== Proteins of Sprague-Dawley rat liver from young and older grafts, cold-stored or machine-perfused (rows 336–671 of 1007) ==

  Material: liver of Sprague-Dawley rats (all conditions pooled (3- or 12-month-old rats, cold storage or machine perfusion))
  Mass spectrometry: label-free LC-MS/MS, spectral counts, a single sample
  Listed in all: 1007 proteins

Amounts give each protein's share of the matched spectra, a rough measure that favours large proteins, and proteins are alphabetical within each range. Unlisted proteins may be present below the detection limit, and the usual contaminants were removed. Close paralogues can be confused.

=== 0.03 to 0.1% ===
  Aars1 Alanine--tRNA ligase, cytoplasmic
  Abca8a ATP-binding cassette, subfamily A (ABC1), member 8a
  Abcb11 Bile salt export pump
  Abcb7 Iron-sulfur clusters transporter ABCB7, mitochondrial
  Abhd14b Putative protein-lysine deacylase ABHD14B
  Acacb acetyl-CoA carboxylase
  Acad11 Acyl-CoA dehydrogenase family member 11
  Acad9 Complex I assembly factor ACAD9, mitochondrial
  Acat2 Acetyl-CoA acetyltransferase, cytosolic
  Acnat2 Acyl-coenzyme A amino acid N-acyltransferase 2
  Acot2 Acyl-coenzyme A thioesterase 2, mitochondrial
  Acsl5 Long-chain-fatty-acid--CoA ligase 5
  Acss2 Propionate--CoA ligase
  Acss3 Acyl-CoA synthetase short-chain family member 3, mitochondrial
  Acta2 Actin, aortic smooth muscle
  Actr2 Actin-related protein 2
  Acy1a Aminoacylase-1A
  Adh4 All-trans-retinol dehydrogenase [NAD(+)] ADH4
  Adh5 Alcohol dehydrogenase class-3
  Adsl Adenylosuccinate lyase
  Adss2 Adenylosuccinate synthetase isozyme 2
  Agxt2 Alanine--glyoxylate aminotransferase 2, mitochondrial
  Akr1c12 Aldo-keto reductase family 1, member C13
  Akr1e2 1,5-anhydro-D-fructose reductase
  Akr7a2 Aflatoxin B1 aldehyde reductase member 2
  Akr7a3 Aldo-keto reductase family 7 member A3
  Aldh5a1 Succinate-semialdehyde dehydrogenase, mitochondrial
  Anpep Aminopeptidase N
  Anxa11 Annexin
  Anxa2 Annexin A2
  Anxa3 Annexin A3
  Anxa4 Annexin A4
  Anxa5 Annexin A5
  Aox3 Aldehyde oxidase 3
  Ap1b1 AP-1 complex subunit beta-1
  Apcs Serum amyloid P-component
  Apeh Acylamino-acid-releasing enzyme
  Aprt Adenine phosphoribosyltransferase
  Arfgap2 ADP-ribosylation factor GTPase-activating protein 2
  Arhgdia Rho GDP-dissociation inhibitor 1
  As3mt Arsenite methyltransferase
  Atic Bifunctional purine biosynthesis protein ATIC
  Atp5mg ATP synthase F(0) complex subunit g, mitochondrial
  Atp5mk ATP synthase F(0) complex subunit k, mitochondrial
  Atp5pf ATP synthase peripheral stalk subunit F6, mitochondrial
  Atp6v1a V-type proton ATPase catalytic subunit A
  Bckdhb 2-oxoisovalerate dehydrogenase subunit beta, mitochondrial
  Bhmt2 S-methylmethionine--homocysteine S-methyltransferase BHMT2
  Blvrb Flavin reductase (NADPH)
  Bphl Biphenyl hydrolase like
  C9 Complement component C9
  Cand1 Cullin-associated NEDD8-dissociated protein 1
  Cap1 Adenylyl cyclase-associated protein 1
  Cast Calpastatin
  Cbr4 3-oxoacyl-[acyl-carrier-protein] reductase
  Cbs Cystathionine beta-synthase
  Cct3 T-complex protein 1 subunit gamma
  Cct5 T-complex protein 1 subunit epsilon
  Cct6a T-complex protein 1 subunit zeta
  Cct8 T-complex protein 1 subunit theta
  Ces2a Pyrethroid hydrolase Ces2a
  Ces2c Acylcarnitine hydrolase
  Cfl2 Cofilin 2, muscle (Predicted), isoform CRA_b
  Clint1 Clathrin interactor 1
  Cluh Clustered mitochondria protein homolog
  Cmbl Carboxymethylenebutenolidase homolog
  Col6a3 Collagen alpha-3(VI) chain
  Copb2 Coatomer subunit beta'
  Copg1 Coatomer subunit gamma-1
  Coq9 Ubiquinone biosynthesis protein COQ9, mitochondrial
  Cox4i1 Cytochrome c oxidase subunit 4 isoform 1, mitochondrial
  Cox5a Cytochrome c oxidase subunit 5A, mitochondrial
  Cpq Carboxypeptidase Q
  Cpt1a Carnitine O-palmitoyltransferase 1, liver isoform
  Ctnna1 Catenin alpha-1
  Ctnnb1 Catenin beta-1
  Ctnnd1 Catenin delta 1
  Cyb5a Cytochrome b5
  Cyc1 Cytochrome c-1
  Cyp2b3 Cytochrome P450 2B3
  Cyp2c23 Cytochrome P450 2C23
  Cyp2d1 Cytochrome P450 2D1
  Cyp2e1 Cytochrome P450 2E1
  Cyp3a18 Cytochrome P450 3A18
  Cyp3a2 Cytochrome P450 3A2
  Cyp3a23-3a1 Cytochrome P450 3A
  Dbt Dihydrolipoamide acetyltransferase component of pyruvate dehydrogenase complex
  Ddah1 N(G),N(G)-dimethylarginine dimethylaminohydrolase 1
  Ddc Aromatic-L-amino-acid decarboxylase
  Ddost Dolichyl-diphosphooligosaccharide--protein glycosyltransferase 48 kDa subunit
  Ddx17 RNA helicase
  Ddx3x RNA helicase
  Dhfr Dihydrofolate reductase
  Dlat Dihydrolipoyllysine-residue acetyltransferase component of pyruvate dehydrogenase complex, mitochondrial
  Dnaja3 DnaJ homolog subfamily A member 3, mitochondrial
  Dnajc3 DnaJ homolog subfamily C member 3
  Dpp3 Dipeptidyl peptidase 3
  Dpp4 Dipeptidyl peptidase 4
  Dpyd Dihydropyrimidine dehydrogenase [NADP(+)]
  Dpysl2 Dihydropyrimidinase-related protein 2
  Dsp Desmoplakin
  Ech1 Delta(3,5)-Delta(2,4)-dienoyl-CoA isomerase, mitochondrial
  Echdc2 Enoyl Coenzyme A hydratase domain containing 2 (Predicted), isoform CRA_a
  Eef1d Elongation factor 1-delta
  Eef1g Elongation factor 1-gamma
  Ehd3 EH domain-containing protein 3
  Eif3b Eukaryotic translation initiation factor 3 subunit B
  Eif3l Eukaryotic translation initiation factor 3 subunit L
  Eif4g1 Eukaryotic translation initiation factor 4 gamma 1
  Entpd5 Ectonucleoside triphosphate diphosphohydrolase 5
  Eppk1 Epiplakin 1
  Eprs1 Bifunctional glutamate/proline--tRNA ligase
  Erap1 Endoplasmic reticulum aminopeptidase 1
  Ethe1 Persulfide dioxygenase ETHE1, mitochondrial
  Fahd1 Oxaloacetate tautomerase FAHD1, mitochondrial
  Fahd2a Oxaloacetate tautomerase Fahd2a, mitochondrial
  Farsa Phenylalanine--tRNA ligase alpha subunit
  Fgg Fibrinogen gamma chain
  Fggy FGGY carbohydrate kinase domain-containing protein
  Fis1 Mitochondrial fission 1 protein
  Fkbp2 peptidylprolyl isomerase
  Fmo5 Flavin-containing monooxygenase 5
  Fth1 Ferritin heavy chain
  Galk1 Galactokinase
  Galm Galactose mutarotase
  Galt Galactose-1-phosphate uridylyltransferase
  Gamt Guanidinoacetate N-methyltransferase
  Gars1 Glycine--tRNA ligase
  Gckr Glucokinase regulatory protein
  Gclc Glutamate--cysteine ligase catalytic subunit
  Gcn1 Stalled ribosome sensor GCN1
  Gdi1 Rab GDP dissociation inhibitor alpha
  Gfpt1 Glutamine--fructose-6-phosphate aminotransferase [isomerizing] 1
  Glo1 Lactoylglutathione lyase
  Gls2 Glutaminase liver isoform, mitochondrial
  Gne Bifunctional UDP-N-acetylglucosamine 2-epimerase/N-acetylmannosamine kinase
  Grhpr Glyoxylate reductase/hydroxypyruvate reductase
  Gss Glutathione synthetase
  Gsta4 Glutathione S-transferase alpha-4
  Gstm7 Glutathione S-transferase Mu 7
  Gstt1 Glutathione S-transferase theta-1
  Gstt2 Glutathione S-transferase theta-2
  Gulo L-gulonolactone oxidase
  Gys2 Glycogen [starch] synthase, liver
  H2az1 Histone H2A.Z
  H4c2 Histone H4
  H6pd GDH/6PGL endoplasmic bifunctional protein
  Hacl1 2-hydroxyacyl-CoA lyase 1
  Hagh Hydroxyacylglutathione hydrolase, mitochondrial
  Hao2 2-Hydroxyacid oxidase 2
  Hbb-b1 Globin a1
  Hgd Homogentisate 1,2-dioxygenase
  Hibch 3-hydroxyisobutyryl-CoA hydrolase, mitochondrial
  Hmgcl Hydroxymethylglutaryl-CoA lyase, mitochondrial
  Hnrnpa1 Heterogeneous nuclear ribonucleoprotein A1
  Hnrnpc Heterogeneous nuclear ribonucleoprotein C
  Hnrnpf Heterogeneous nuclear ribonucleoprotein F
  Hnrnph1 Heterogeneous nuclear ribonucleoprotein H
  Hnrnpl Heterogeneous nuclear ribonucleoprotein L
  Hnrnpm Heterogeneous nuclear ribonucleoprotein M
  Hnrnpu Heterogeneous nuclear ribonucleoprotein U
  Hp Haptoglobin
  Hsd11b1 11-beta-hydroxysteroid dehydrogenase 1
  Hsd17b13 17-beta-hydroxysteroid dehydrogenase 13
  Hspa4 Heat shock 70 kDa protein 4
  Hspg2 Heparan sulfate proteoglycan 2
  Htra2 Serine protease HTRA2, mitochondrial
  Iah1 Isoamyl acetate-hydrolyzing esterase 1 homolog
  Iars2 Isoleucine--tRNA ligase, mitochondrial
  Idh2 Isocitrate dehydrogenase [NADP], mitochondrial
  Ilk Scaffold protein ILK
  Immt MICOS complex subunit Mic60
  Jup Junction plakoglobin
  Kmo Kynurenine 3-monooxygenase
  Kpnb1 Importin subunit beta-1
  Lgals5 Galectin-5
  Lipa Lysosomal acid lipase/cholesteryl ester hydrolase
  Lman1 Protein ERGIC-53
  Lmnb1 Lamin-B1
  LOC100911718 unspecific monooxygenase
  Lonp1 Lon protease homolog, mitochondrial
  Lta4h Leukotriene A-4 hydrolase
  Map4 Microtubule-associated protein 4
  Mccc1 Methylcrotonoyl-CoA carboxylase subunit alpha, mitochondrial
  Mia3 MIA SH3 domain ER export factor 3
  Mif Macrophage migration inhibitory factor
  Mmut Methylmalonyl-CoA mutase, mitochondrial
  Mpst 3-mercaptopyruvate sulfurtransferase
  Msra Mitochondrial peptide methionine sulfoxide reductase
  Mtarc1 RCG20363, isoform CRA_a
  Mtch2 Mitochondrial carrier 2
  Mtdh Protein LYRIC
  Mybbp1a Myb-binding protein 1A
  Myl6 Myosin light polypeptide 6
  Naca Nascent polypeptide associated complex subunit alpha
  Nampt Nicotinamide phosphoribosyltransferase
  Nat1 Arylamine N-acetyltransferase 1
  Ndrg2 Protein NDRG2
  Ndufa10 NADH dehydrogenase [ubiquinone] 1 alpha subcomplex subunit 10, mitochondrial
  Ndufs2 NADH dehydrogenase [ubiquinone] iron-sulfur protein 2, mitochondrial
  Ndufs4 NADH dehydrogenase [ubiquinone] iron-sulfur protein 4, mitochondrial
  Ndufv1 NADH dehydrogenase [ubiquinone] flavoprotein 1, mitochondrial
  Nit1 Deaminated glutathione amidase
  Nln Neurolysin, mitochondrial
  Nme3 Nucleoside diphosphate kinase
  Npm1 Nucleophosmin
  Nsdhl Sterol-4-alpha-carboxylate 3-dehydrogenase, decarboxylating
  Nsfl1c NSFL1 cofactor p47
  Oplah 5-oxoprolinase
  P56571 ES1 protein homolog, mitochondrial
  Pa2g4 Proliferation-associated protein 2G4
  Papss2 3'-phosphoadenosine 5'-phosphosulfate synthase 2
  Pcbd1 Pterin-4-alpha-carbinolamine dehydratase
  Pck1 Phosphoenolpyruvate carboxykinase, cytosolic [GTP]
  Pdcd6ip Programmed cell death 6-interacting protein
  Pdha1 Pyruvate dehydrogenase E1 component subunit alpha, somatic form, mitochondrial
  Pdhb Pyruvate dehydrogenase E1 component subunit beta, mitochondrial
  Pdia5 Protein disulfide-isomerase A5
  Pdlim1 PDZ and LIM domain protein 1
  Pdxk Pyridoxal kinase
  Plaa Phospholipase A-2-activating protein
  Pon1 Serum paraoxonase/arylesterase 1
  Pon3 Serum paraoxonase/lactonase 3
  Ppa1 inorganic diphosphatase
  Ppia Peptidyl-prolyl cis-trans isomerase A
  Ppib Peptidyl-prolyl cis-trans isomerase B
  Prep Prolyl endopeptidase
  Prodh Proline dehydrogenase
  Prpf8 Pre-mRNA-processing-splicing factor 8
  Psma2 Proteasome subunit alpha type-2
  Psma5 Proteasome subunit alpha type-5
  Psmb1 Proteasome subunit beta type-1
  Psmb3 Proteasome subunit beta type-3
  Psmb8 Proteasome subunit beta type-8
  Psmc1 26S proteasome regulatory subunit 4
  Psmc2 26S proteasome regulatory subunit 7
  Psmc3 26S proteasome regulatory subunit 6A
  Psmd1 26S proteasome non-ATPase regulatory subunit 1
  Psmd13 26S proteasome non-ATPase regulatory subunit 13
  Psmd2 26S proteasome non-ATPase regulatory subunit 2
  Psme1 Proteasome activator complex subunit 1
  Ptms Parathymosin
  Pxmp2 Peroxisomal membrane protein 2
  Pyroxd2 Pyridine nucleotide-disulfide oxidoreductase domain-containing protein 2
  Q63010 Liver carboxylesterase B-1
  Q6LED0 Histone H3.1
  Rab11b Ras-related protein Rab-11B
  Rab1A Ras-related protein Rab-1A
  Rab2a Ras-related protein Rab-2A
  Rab7a Ras-related protein Rab-7a
  Rack1 Small ribosomal subunit protein RACK1
  Rad23b UV excision repair protein RAD23 homolog B
  Rap1b Ras-related protein Rap-1b
  Rbks Ribokinase
  Rbp1 Retinol-binding protein 1
  rCG_54248 Aspartate dehydrogenase domain-containing protein
  Rlc-a Myosin regulatory light chain RLC-A
  Rpl12 Large ribosomal subunit protein uL11
  Rpl5 Large ribosomal subunit protein uL18
  Rpl9 Large ribosomal subunit protein uL6
  Rps10 Small ribosomal subunit protein eS10
  Rps13 Small ribosomal subunit protein uS15
  Rps15 Small ribosomal subunit protein uS19
  Rps15a Small ribosomal subunit protein uS8
  Rps18 Small ribosomal subunit protein uS13
  Rps19 Small ribosomal subunit protein eS19
  Rps2 Small ribosomal subunit protein uS5
  Rps21 Small ribosomal subunit protein eS21
  Rps24 Small ribosomal subunit protein eS24
  Rps3 Small ribosomal subunit protein uS3
  Rps3a Small ribosomal subunit protein eS1
  Rps4x Small ribosomal subunit protein eS4
  Rps5 Small ribosomal subunit protein uS7
  Sacm1l Phosphatidylinositol-3-phosphatase SAC1
  Sar1b Small COPII coat GTPase SAR1B
  Sccpdh Saccharopine dehydrogenase-like oxidoreductase
  Sdhb Succinate dehydrogenase [ubiquinone] iron-sulfur subunit, mitochondrial
  Sds L-serine dehydratase/L-threonine deaminase
  Sec14l2 SEC14-like protein 2
  Sec23a Protein transport protein SEC23
  Serbp1 SERPINE1 mRNA-binding protein 1
  Serpina1 Alpha-1-antiproteinase
  Shmt1 Serine hydroxymethyltransferase
  Shpk Sedoheptulokinase
  Skp1 S-phase kinase-associated protein 1
  Slc25a1 Tricarboxylate transport protein, mitochondrial
  Slc25a15 Mitochondrial ornithine transporter 1
  Slc25a20 Mitochondrial carnitine/acylcarnitine carrier protein
  Slco1a4 Solute carrier organic anion transporter family member 1A4
  Snrnp200 U5 small nuclear ribonucleoprotein 200 kDa helicase
  St13 Hsc70-interacting protein
  Stat3 Signal transducer and activator of transcription 3
  Stbd1 Starch-binding domain-containing protein 1
  Stoml2 Stomatin-like protein 2, mitochondrial
  Stt3a Dolichyl-diphosphooligosaccharide--protein glycosyltransferase subunit STT3A
  Sucla2 Succinate--CoA ligase
  Suclg1 Succinate--CoA ligase [ADP/GDP-forming] subunit alpha, mitochondrial
  Sult1e1 Sulfotransferase 1E1
  Sult2a1 Sulfotransferase 2A1
  Sult2a6 Sulfotransferase 2A6
  Taldo1 Transaldolase
  Tardbp TAR DNA-binding protein 43
  Tars1 Threonine--tRNA ligase 1, cytoplasmic
  Tfg RCG52996, isoform CRA_a
  Thrap3 Thyroid hormone receptor-associated protein 3
  Tmed10 Transmembrane emp24 domain-containing protein 10
  Tomm70 Mitochondrial import receptor subunit TOM70
  Tpm3 Tropomyosin alpha-3 chain
  Tpt1 Translationally-controlled tumor protein
  Trap1 Heat shock protein 75 kDa, mitochondrial
  Ttr Transthyretin
  Tubb4b Tubulin beta-4B chain
  Twf1 Twinfilin-1
  Txn Thioredoxin
  Txnl1 Thioredoxin-like protein 1
  Txnrd1 Thioredoxin reductase 1, cytoplasmic
  Uba52 Ubiquitin-ribosomal protein eL40 fusion protein
  Ubqln1 Ubiquilin-1
  Uggt1 UDP-glucose:glycoprotein glucosyltransferase 1
  Ugt2b1 UDP-glucuronosyltransferase 2B1
  Ugt2b15 UDP-glucuronosyltransferase 2B15
  Ugt2b37 UDP-glucuronosyltransferase 2B37
  Uqcrfs1 Cytochrome b-c1 complex subunit Rieske, mitochondrial
  Urad 2-oxo-4-hydroxy-4-carboxy-5-ureidoimidazoline decarboxylase
  Uso1 General vesicular transport factor p115
  Vars1 Valine--tRNA ligase
  Vat1 Synaptic vesicle membrane protein VAT-1 homolog
  Vcl Vinculin
  Vdac2 Non-selective voltage-gated ion channel VDAC2
  Vdac3 Non-selective voltage-gated ion channel VDAC3
  Vtn Aa1018
  Vwa5a von Willebrand factor A domain-containing protein 5A
  Wdr1 WD repeat-containing protein 1
  Ybx1 Y-box-binding protein 1
  Ywhab 14-3-3 protein beta/alpha
  Ywhaq 14-3-3 protein theta